Title: Chpf Hexosyltransferase in Rattus norvegicus

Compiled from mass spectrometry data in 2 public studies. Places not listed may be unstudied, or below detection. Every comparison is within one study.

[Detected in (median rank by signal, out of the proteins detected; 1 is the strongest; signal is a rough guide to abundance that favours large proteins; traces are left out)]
bone marrow mesenchymal stromal cells	rank 3500 of 7300 (1 study)

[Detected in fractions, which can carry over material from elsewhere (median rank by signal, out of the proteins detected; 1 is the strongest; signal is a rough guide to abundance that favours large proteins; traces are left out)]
L6 myoblasts, membranes	rank 970 of 6200 (1 study)

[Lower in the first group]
3 days of differentiation vs undifferentiated myoblasts [membrane-enriched fraction of rat L6 myoblast cell line differentiated into myotubes]: 1.5× (n=3)
7-day myotubes vs undifferentiated myoblasts [membrane-enriched fraction of rat L6 myoblast cell line differentiated into myotubes]: 2.4× (n=3)